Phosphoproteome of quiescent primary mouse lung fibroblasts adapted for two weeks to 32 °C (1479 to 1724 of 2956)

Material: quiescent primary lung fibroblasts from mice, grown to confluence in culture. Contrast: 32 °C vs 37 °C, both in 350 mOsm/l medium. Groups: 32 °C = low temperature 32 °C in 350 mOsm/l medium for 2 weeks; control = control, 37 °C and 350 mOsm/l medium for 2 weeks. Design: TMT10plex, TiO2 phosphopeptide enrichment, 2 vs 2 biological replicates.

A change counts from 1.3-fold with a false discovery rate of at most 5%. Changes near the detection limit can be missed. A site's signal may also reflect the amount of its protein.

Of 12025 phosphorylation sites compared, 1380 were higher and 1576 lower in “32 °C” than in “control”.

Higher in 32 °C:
gene	residue	accession	name	fold
Ppp1r13l	S485	Q5I1X5	RelA-associated inhibitor	1.5×
Garre1	S934 and/or S935	Q8C5X1	Granule associated Rac and RHOG effector 1	1.5×
Kif1b	S1659	Q60575	Kinesin-like protein KIF1B	1.5×
Mark3	S419	Q03141	MAP/microtubule affinity-regulating kinase 3	1.5×
Sh3pxd2a	S546	O89032	SH3 and PX domain-containing protein 2A	1.5×
Msh6	S256	P54276	DNA mismatch repair protein Msh6	1.5×
Med14	S992	A2ABV5	Mediator of RNA polymerase II transcription subunit 14	1.5×
Scaf11	S59	Q9CSS1	SFR19-like C-terminal domain-containing protein	1.5×
Gja1	S373	P23242	Gap junction alpha-1 protein	1.5×
Hdac1	S421 and/or S423	O09106	Histone deacetylase	1.5×
Lig3	S852	P97386	DNA ligase	1.5×
Tcof1	S499	O08784	Treacle protein	1.5×
Ablim1	S216	Q8K4G5	Actin-binding LIM protein 1	1.5×
Mprip	S221	P97434	Myosin phosphatase Rho-interacting protein	1.5×
Sptbn1	S2137	Q62261	Spectrin beta chain, non-erythrocytic 1	1.5×
Tom1	S472	O88746	Target of Myb protein 1	1.5×
Rbm45	S199	Q8BHN5	RNA-binding protein 45	1.5×
Nedd4	S320	P46935	E3 ubiquitin-protein ligase NEDD4	1.5×
Cic	S2311	Q924A2	Protein capicua homolog	1.5×
Etv6	S240	P97360	Transcription factor ETV6	1.5×
Tjp2	S968	Q9Z0U1	Tight junction protein ZO-2	1.5×
Rtkn	S544	Q8C6B2	Rhotekin	1.5×
Hdac6	S43	Q9Z2V5	Histone deacetylase 6	1.5×
Tnks1bp1	S602	P58871	182 kDa tankyrase-1-binding protein	1.5×
Atp13a1	S896	Q9EPE9	Endoplasmic reticulum transmembrane helix translocase	1.5×
D15Ertd621e	S355	B6YY24	Protein FAM91A1	1.5×
Dennd2a	S275	Q8C4S8	DENN domain-containing protein 2A	1.5×
Pdha1	S300	P35486	Pyruvate dehydrogenase E1 component subunit alpha	1.5×
Map1a	S899	Q9QYR6	Microtubule-associated protein 1A	1.5×
Npm3	S147	Q9CPP0	Nucleoplasmin-3	1.5×
Nsfl1c	S272	Q9CZ44	NSFL1 cofactor p47	1.5×
Zzef1	S2407	Q5SSH7	Zinc finger ZZ-type and EF-hand domain-containing protein 1	1.5×
Apc	S1040	Q61315	Adenomatous polyposis coli protein	1.5×
Ring1	S229	O35730	E3 ubiquitin-protein ligase RING1	1.5×
Hsf1	S314	P38532	Heat shock factor protein 1	1.5×
Cmtr1	S50	Q9DBC3	Cap-specific mRNA (nucleoside-2'-O-)-methyltransferase 1	1.5×
Msh6	S252	P54276	DNA mismatch repair protein Msh6	1.5×
Nos1ap	S183 and/or S187	Q9D3A8	Carboxyl-terminal PDZ ligand of neuronal nitric oxide synthase protein	1.5×
Mkl1	S548	Q3U1I6	MKL/myocardin-like protein 1	1.5×
Cttn	S418	Q60598	Src substrate cortactin	1.5×
Cep170b	S534	Q80U49	Centrosomal protein of 170 kDa protein B	1.5×
Clip1	S1317	Q922J3	CAP-Gly domain-containing linker protein 1	1.5×
Tjap1	S523	Q9DCD5	Tight junction-associated protein 1	1.5×
Pde7a	S87	P70453	High affinity cAMP-specific 3',5'-cyclic phosphodiesterase 7A	1.5×
Camkk2	S91	Q8C078	Calcium/calmodulin-dependent protein kinase kinase 2	1.5×
Peak1	S282	Q69Z38	Inactive tyrosine-protein kinase PEAK1	1.5×
Pdha1	S293	P35486	Pyruvate dehydrogenase E1 component subunit alpha	1.5×
Casc3	S44	Q8K3W3	Protein CASC3	1.5×
Sash1	S163	P59808	SAM and SH3 domain-containing protein 1	1.5×
Cnot2	S165	Q8C5L3	CCR4-NOT transcription complex subunit 2	1.5×
Ncam1	S887	P13595	Neural cell adhesion molecule 1	1.5×
Mcrip1	S18	Q3UGS4	Mapk-regulated corepressor-interacting protein 1	1.5×
Map1a	S895	Q9QYR6	Microtubule-associated protein 1A	1.5×
Dlg5	S1669	E9Q9R9	Disks large homolog 5	1.5×
Bnip3	S55	O55003	BCL2/adenovirus E1B 19 kDa protein-interacting protein 3	1.5×
Septin5	S225	Q9Z2Q6	Septin-5	1.5×
Lox	S142	P28301	Protein-lysine 6-oxidase	1.5×
Dennd5b	T1062	A2RSQ0	DENN domain-containing protein 5B	1.5×
Rims2	S1095	Q9EQZ7	Regulating synaptic membrane exocytosis protein 2	1.5×
Rcsd1	S216	Q3UZA1	CapZ-interacting protein	1.5×
Heatr3	T31	Q8BQM4	HEAT repeat-containing protein 3	1.5×
Ddx1	S481	Q91VR5	ATP-dependent RNA helicase DDX1	1.5×
Rbm15b	S261 and/or S263	Q6PHZ5	Putative RNA-binding protein 15B	1.5×
Appl1	S401	Q8K3H0	DCC-interacting protein 13-alpha	1.5×
Hivep3	S2209	A2A884	Transcription factor HIVEP3	1.5×
Vps50	S559	Q8CI71	Syndetin	1.5×
Arhgap35	Y1105	Q91YM2	Rho GTPase-activating protein 35	1.5×
Clip2	S18	Q9Z0H8	CAP-Gly domain-containing linker protein 2	1.5×
Ell2	S315	Q3UKU1	RNA polymerase II elongation factor ELL2	1.5×
Zc3h18	S33	Q0P678	Zinc finger CCCH domain-containing protein 18	1.5×
Samd4b	S550	Q80XS6	Protein Smaug homolog 2	1.5×
Nkap	S9	Q9D0F4	NF-kappa-B-activating protein	1.5×
Wdr90	S20	Q6ZPG2	WD repeat-containing protein 90	1.5×
Retreg3	T307	Q9CQV4	Reticulophagy regulator 3	1.5×
Srrm2	S1376	Q8BTI8	Serine/arginine repetitive matrix protein 2	1.5×
Pxn	S322	Q8VI36	Paxillin	1.5×
Eif3b	S79	Q8JZQ9	Eukaryotic translation initiation factor 3 subunit B	1.5×
Dennd2c	S56	Q6P9P8	DENN domain-containing protein 2C	1.5×
Adra2a	S346	Q01338	Alpha-2A adrenergic receptor	1.5×
Arhgap35	S970	Q91YM2	Rho GTPase-activating protein 35	1.5×
Arfgap1	S360	Q9EPJ9	ADP-ribosylation factor GTPase-activating protein 1	1.5×
Kdm5a	S1603	Q3UXZ9	Lysine-specific demethylase 5A	1.5×
Toe1	S5	Q9D2E2	Target of EGR1 protein 1	1.5×
Pkp4	T282	Q68FH0	Plakophilin-4	1.5×
Kiaa1671	T254	Q8BRV5	Uncharacterized protein KIAA1671	1.5×
Micall2	S766	Q3TN34	MICAL-like protein 2	1.5×
Pkd2	S70 and/or S72	O35245	Polycystin-2	1.5×
Caskin2	S403	Q8VHK1	Caskin-2	1.5×
Bag3	S179	Q9JLV1	BAG family molecular chaperone regulator 3	1.5×
Lysmd2	S24	Q9D7V2	LysM and putative peptidoglycan-binding domain-containing protein 2	1.5×
Srgap3	S821	Q812A2	SLIT-ROBO Rho GTPase-activating protein 3	1.5×
Iqce	S509 and/or S512	Q6PCQ0	IQ domain-containing protein E	1.5×
Sash1	S831	P59808	SAM and SH3 domain-containing protein 1	1.5×
Srsf9	S212	Q9D0B0	Serine/arginine-rich splicing factor 9	1.5×
Xrn2	S473	Q9DBR1	5'-3' exoribonuclease 2	1.5×
Nipbl	S1084 and/or S1090	Q6KCD5	Nipped-B-like protein	1.5×
Setd2	S1063	E9Q5F9	Histone-lysine N-methyltransferase SETD2	1.5×
Zfhx3	S1600	Q61329	Zinc finger homeobox protein 3	1.5×
Kif1b	T1452	Q60575	Kinesin-like protein KIF1B	1.5×
Ell2	S501	Q3UKU1	RNA polymerase II elongation factor ELL2	1.5×
Nfib	S194	P97863	Nuclear factor 1	1.5×
Morc2a	S741	Q69ZX6	ATPase MORC2A	1.5×
Stx7	S129	O70439	Syntaxin-7	1.5×
Fat4	S4878	Q2PZL6	Protocadherin Fat 4	1.5×
Tgfb1i1	S177	Q62219	Transforming growth factor beta-1-induced transcript 1 protein	1.5×
Epn3	S257	Q91W69	Epsin-3	1.5×
Lrrfip2	S111	Q91WK0	Leucine-rich repeat flightless-interacting protein 2	1.5×
Tnks1bp1	S1063	P58871	182 kDa tankyrase-1-binding protein	1.5×
Tanc1	S204	Q0VGY8	Protein TANC1	1.5×
Paxip1	S230	Q6NZQ4	PAX-interacting protein 1	1.5×
Llgl1	S986	Q80Y17	Lethal(2) giant larvae protein homolog 1	1.5×
Septin9	S85	Q80UG5	Septin-9	1.5×
Zfyve19	S280	Q9DAZ9	Abscission/NoCut checkpoint regulator	1.5×
Tex2	S795	Q6ZPJ0	Testis-expressed protein 2	1.5×
Arhgap31	S1359	A6X8Z5	Rho GTPase-activating protein 31	1.5×
Chd3	S125	E9Q614	Chromodomain helicase DNA binding protein 3	1.5×
Ptpn12	S517	P35831	Tyrosine-protein phosphatase non-receptor type 12	1.5×
Tgfb1i1	S194	Q62219	Transforming growth factor beta-1-induced transcript 1 protein	1.5×
Sh3bp5	S379	Q9Z131	SH3 domain-binding protein 5	1.5×
Tjp2	S380 and/or S395	Q9Z0U1	Tight junction protein ZO-2	1.5×
Eif3b	S141	Q8JZQ9	Eukaryotic translation initiation factor 3 subunit B	1.5×
Trim33	S1120	Q99PP7	E3 ubiquitin-protein ligase TRIM33	1.5×
Synpo2	S300	Q91YE8	Synaptopodin-2	1.5×

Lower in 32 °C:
gene name	residue	accession	description	fold
Tomm22	S15	Q9CPQ3	Mitochondrial import receptor subunit TOM22 homolog	1.7×
Atxn2l	S333	Q7TQH0	Ataxin-2-like protein	1.7×
Cyr61	S276	Q3TX21	Protein CYR61	1.7×
Wbp11	S600	Q923D5	WW domain-binding protein 11	1.7×
Vasp	S285	P70460	Vasodilator-stimulated phosphoprotein	1.7×
Thrap3	S190	Q569Z6	Thyroid hormone receptor-associated protein 3	1.7×
Rela	S238	Q04207	Transcription factor p65	1.7×
Atxn2l	S389	Q7TQH0	Ataxin-2-like protein	1.7×
Mast4	S2517	Q811L6	Microtubule-associated serine/threonine-protein kinase 4	1.7×
Arfip1	S132	G5E8V9	Arfaptin-1	1.7×
Cys1	T55	Q8R4T1	Cystin-1	1.7×
Itsn1	S971	Q9Z0R4	Intersectin-1	1.7×
Pde3b	S258	Q61409	cGMP-inhibited 3',5'-cyclic phosphodiesterase B	1.7×
Scyl2	S3 and/or S10 and/or T11	Q8CFE4	SCY1-like protein 2	1.7×
Ubap1	S146	Q8BH48	Ubiquitin-associated protein 1	1.7×
Trim28	S752	Q62318	Transcription intermediary factor 1-beta	1.7×
Akap10	S96	O88845	A-kinase anchor protein 10, mitochondrial	1.7×
Shroom1	S93 and/or S103	Q5SX79	Protein Shroom1	1.7×
Rap1gds1	S597	E9Q912	Rap1 GTPase-GDP dissociation stimulator 1	1.7×
Phf1	S507	Q9Z1B8	PHD finger protein 1	1.7×
Hspb1	S203	P14602	Heat shock protein beta-1	1.7×
Dab2ip	S995	Q3UHC7	Disabled homolog 2-interacting protein	1.7×
Tpi1	T178	P17751	Triosephosphate isomerase	1.7×
Camk2d	T337	Q6PHZ2	Calcium/calmodulin-dependent protein kinase type II subunit delta	1.7×
Rif1	S1565	Q6PR54	Telomere-associated protein RIF1	1.7×
Ube2o	S893	Q6ZPJ3	(E3-independent) E2 ubiquitin-conjugating enzyme UBE2O	1.7×
Atp2a2	S663	O55143	Sarcoplasmic/endoplasmic reticulum calcium ATPase 2	1.7×
Trim28	S473	Q62318	Transcription intermediary factor 1-beta	1.7×
Sptbn1	S2127	Q62261	Spectrin beta chain, non-erythrocytic 1	1.7×
Brms1l	S197	Q3U1T3	Breast cancer metastasis-suppressor 1-like protein	1.7×
Adat1	S191	Q9JHI2	tRNA-specific adenosine deaminase 1	1.7×
Eif4enif1	S212	Q9EST3	Eukaryotic translation initiation factor 4E transporter	1.7×
Ahctf1	S1381	Q8CJF7	Protein ELYS	1.7×
Tjp1	S178 and/or T185	P39447	Tight junction protein 1	1.7×
Arhgef11	S261	Q68FM7	Rho guanine nucleotide exchange factor 11	1.7×
Yap1	T48	P46938	Transcriptional coactivator YAP1	1.7×
Hsf1	T328	P38532	Heat shock factor protein 1	1.7×
Ostf1	S203	Q62422	Osteoclast-stimulating factor 1	1.7×
Nav1	S148	Q8CH77	Neuron navigator 1	1.7×
Cmc2	S71	Q8K199	COX assembly mitochondrial protein 2 homolog	1.7×
Eif4b	S219	Q8BGD9	Eukaryotic translation initiation factor 4B	1.7×
Nab2	S162	Q61127	NGFI-A-binding protein 2	1.7×
Ranbp2	S2113 and/or S2117	Q9ERU9	E3 SUMO-protein ligase RanBP2	1.7×
Prpf40a	T369	Q9R1C7	Pre-mRNA-processing factor 40 homolog A	1.7×
Cacna1h	S541	O88427	Voltage-dependent T-type calcium channel subunit alpha-1H	1.7×
Des	T59	P31001	Desmin	1.7×
Rhbdf2	S85	Q80WQ6	Inactive rhomboid protein 2	1.7×
Dbr1	S505	Q923B1	Lariat debranching enzyme	1.7×
Rbm26	S621	Q6NZN0	RNA-binding protein 26	1.7×
5031439G07Rik	S322	B1APX2	RIKEN cDNA 5031439G07 gene	1.7×
Lratd2	S177	D3YXJ5	LRAT domain containing 1	1.7×
Sipa1l1	S1708	Q8C0T5	Signal-induced proliferation-associated 1-like protein 1	1.7×
Myh9	S1660	Q8VDD5	Myosin-9	1.7×
Eif4b	S131	Q8BGD9	Eukaryotic translation initiation factor 4B	1.7×
Raph1	S192	F2Z3U3	Ras association (RalGDS/AF-6) and pleckstrin homology domains 1	1.7×
Prpf40a	S34	Q9R1C7	Pre-mRNA-processing factor 40 homolog A	1.7×
Hnrnpa3	S112	Q8BG05	Heterogeneous nuclear ribonucleoprotein A3	1.7×
Pbrm1	S948	Q8BSQ9	Protein polybromo-1	1.7×
Raph1	S899	F2Z3U3	Ras association (RalGDS/AF-6) and pleckstrin homology domains 1	1.7×
Parva	S19	Q9EPC1	Alpha-parvin	1.7×
Fosl2	S120	P47930	Fos-related antigen 2	1.7×
Sgta	S89	Q8BJU0	Small glutamine-rich tetratricopeptide repeat-containing protein alpha	1.7×
Sec61a1	T407	P61620	Protein transport protein Sec61 subunit alpha isoform 1	1.7×
Tor1aip1	S153	Q921T2	Torsin-1A-interacting protein 1	1.7×
Bltp1	S1305	A2AAE1	Bridge-like lipid transfer protein family member 1	1.7×
Impact	S137	O55091	Protein IMPACT	1.7×
Gm9774	T217	A0A0A6YVU8	Proteasomal ubiquitin receptor ADRM1	1.7×
Hnrnpd	S190	Q60668	Heterogeneous nuclear ribonucleoprotein D0	1.7×
Cep170b	S1075	Q80U49	Centrosomal protein of 170 kDa protein B	1.7×
Akt1s1	S184	Q9D1F4	Proline-rich AKT1 substrate 1	1.7×
Pde4d	S129	Q01063	cAMP-specific 3',5'-cyclic phosphodiesterase 4D	1.7×
Bclaf1	S646	Q8K019	Bcl-2-associated transcription factor 1	1.7×
Abl2	S819	Q4JIM5	Non-specific protein-tyrosine kinase	1.7×
Dbnl	T299	Q62418	Drebrin-like protein	1.7×
Arid4b	S830	A2CG63	AT-rich interactive domain-containing protein 4B	1.7×
Mast4	S1521	Q811L6	Microtubule-associated serine/threonine-protein kinase 4	1.7×
Wipf2	S235	Q6PEV3	WAS/WASL-interacting protein family member 2	1.7×
Hdac7	S178	Q8C2B3	Histone deacetylase 7	1.7×
Tns1	S1070 and/or S1075	E9Q0S6	Tensin-1	1.7×
Phf14	S828	Q9D4H9	PHD finger protein 14	1.7×
Usp45	S452	Q8K387	Ubiquitin carboxyl-terminal hydrolase 45	1.7×
Spp1	S271	P10923	Osteopontin	1.7×
Phf3	S510	B2RQG2	PHD finger protein 3	1.7×
Flnb	S1415	Q80X90	Filamin-B	1.7×
Ilf3	T592	Q9Z1X4	Interleukin enhancer-binding factor 3	1.7×
Pwwp4a	S53	Q52KH6	PWWP domain containing 4A	1.7×
Rps20	S93	P60867	40S ribosomal protein S20	1.7×
Chmp4b	S223	Q9D8B3	Charged multivesicular body protein 4b	1.7×
Stim1	S660	P70302	Stromal interaction molecule 1	1.7×
Rpl15	S97	Q9CZM2	Ribosomal protein L15	1.7×
Hnrnpk	S379	P61979	Heterogeneous nuclear ribonucleoprotein K	1.7×
Mdh1	S241	P14152	Malate dehydrogenase, cytoplasmic	1.7×
Fermt2	S351	Q8CIB5	Fermitin family homolog 2	1.7×
Basp1	S160	Q91XV3	Brain acid soluble protein 1	1.7×
Cdc42ep1	S113	Q91W92	Cdc42 effector protein 1	1.7×
Sipa1l1	S1372	Q8C0T5	Signal-induced proliferation-associated 1-like protein 1	1.7×
Vps26b	S304	Q8C0E2	Vacuolar protein sorting-associated protein 26B	1.7×
Rtn4	S167	Q99P72	Reticulon-4	1.7×
Copb1	S371	Q9JIF7	Coatomer subunit beta	1.7×
Spag9	T226	Q58A65	C-Jun-amino-terminal kinase-interacting protein 4	1.7×
Esyt1	S847	Q3U7R1	Extended synaptotagmin-1	1.7×
Fxr2	S477	Q9WVR4	Fragile X mental retardation syndrome-related protein 2	1.7×
Eif4b	T412	Q8BGD9	Eukaryotic translation initiation factor 4B	1.7×
Tcof1	S1191	O08784	Treacle protein	1.7×
Srrm2	S1869	Q8BTI8	Serine/arginine repetitive matrix protein 2	1.7×
Filip1l	S1047	Q6P6L0	Filamin A-interacting protein 1-like	1.7×
Gmps	S332	Q3THK7	GMP synthase [glutamine-hydrolyzing]	1.7×
Prrc2a	S931	Q7TSC1	Protein PRRC2A	1.7×
Tjp1	S1051	P39447	Tight junction protein 1	1.7×
F11r	S297	O88792	Junctional adhesion molecule A	1.7×
Anxa5	T31	P48036	Annexin A5	1.7×
Rtn4	S438	Q99P72	Reticulon-4	1.7×
Tut1	S744	Q8R3F9	Speckle targeted PIP5K1A-regulated poly(A) polymerase	1.7×
Ccdc6	S233	D3YZP9	Coiled-coil domain-containing protein 6	1.7×
Trim28	S489	Q62318	Transcription intermediary factor 1-beta	1.6×
Ppp3cb	S479	P48453	Serine/threonine-protein phosphatase	1.6×
Ahctf1	S1928	Q8CJF7	Protein ELYS	1.6×
Pdia3	S303	P27773	Protein disulfide-isomerase A3	1.6×
Grem1	S44	O70326	Gremlin	1.6×
Gps1	S220	Q99LD4	COP9 signalosome complex subunit 1	1.6×
Snd1	T235	Q78PY7	Staphylococcal nuclease domain-containing protein 1	1.6×
Fhod1	S141	Q6P9Q4	FH1/FH2 domain-containing protein 1	1.6×
Nab2	S157	Q61127	NGFI-A-binding protein 2	1.6×